== Schizosaccharomyces pombe rio1 (Serine/threonine-protein kinase rio1) ==

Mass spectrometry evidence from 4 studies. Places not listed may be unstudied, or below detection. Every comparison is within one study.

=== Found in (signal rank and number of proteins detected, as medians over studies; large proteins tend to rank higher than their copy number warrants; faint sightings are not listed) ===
  cultured cells	rank 2300 of 3600 (1 study)

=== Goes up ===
  thiamine (6 h, slp1 repression) vs 0 h — fission yeast p41-nmt1:slp1 cells grown in EMM — 1.6x (n=4)

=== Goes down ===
  phosphate-free medium for 4 h vs before starvation — Schizosaccharomyces pombe whole-cell lysates — 1.6x
  phosphate-free medium for 8 h vs before starvation — Schizosaccharomyces pombe whole-cell lysates — 2.9x
  phosphate-free medium for 12 h vs before starvation — Schizosaccharomyces pombe whole-cell lysates — 4x
  phosphate-free medium for 24 h vs before starvation — Schizosaccharomyces pombe whole-cell lysates — 4.6x
  phosphate starvation for 12 h vs phosphate-replete medium — culture medium of Schizosaccharomyces pombe cells grown in defined synthetic medium for 12 h — 2.1x (n=3)